Cacna2d3 – Voltage-dependent calcium channel subunit alpha-2/delta-3, Rattus norvegicus [Q8CFG5]

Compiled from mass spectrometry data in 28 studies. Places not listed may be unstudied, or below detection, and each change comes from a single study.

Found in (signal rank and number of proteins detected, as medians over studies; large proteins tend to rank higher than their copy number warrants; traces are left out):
* frontal cortex [rank 1100 of 6700 (1 study)]
* cerebrospinal fluid [rank 440 of 990 (1 study)]
* lateral septum [rank 960 of 3800 (1 study)]
* medial prefrontal cortex [rank 1100 of 4500 (1 study)]
* nucleus accumbens [rank 1400 of 5900 (2 studies, 1200 to 1600)]
* neocortex [rank 1400 of 3300 (1 study)]
* hippocampus [rank 1700 of 4600 (8 studies, middle half 1500 to 1700)]
* medial amygdala [rank 1700 of 4500 (1 study)]
* cerebral cortex [rank 1900 of 3900 (1 study)]
* brain [rank 1800 of 3100 (6 studies, 1400 to 2700)]
* cortical neurons [rank 3100 of 4700 (1 study)]
* cerebellum molecular layer [rank 3600 of 5100 (1 study)]
* spinal cord [rank 4400 of 6200 (3 studies, 2200 to 4900)]

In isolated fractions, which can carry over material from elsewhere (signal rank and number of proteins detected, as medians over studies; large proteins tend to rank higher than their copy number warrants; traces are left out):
* cortical neurons, cell surface [rank 220 of 830 (1 study)]
* frontal cortex, synaptosomes [rank 790 of 6700 (1 study)]
* hippocampus, synaptoneurosomes [rank 610 of 3800 (1 study)]
* hippocampus, synaptosomes [rank 560 of 2100 (1 study)]

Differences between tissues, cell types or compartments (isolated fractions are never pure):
* liver vs brain — Rattus norvegicus — 6.2x lower (n=8, technical repeats)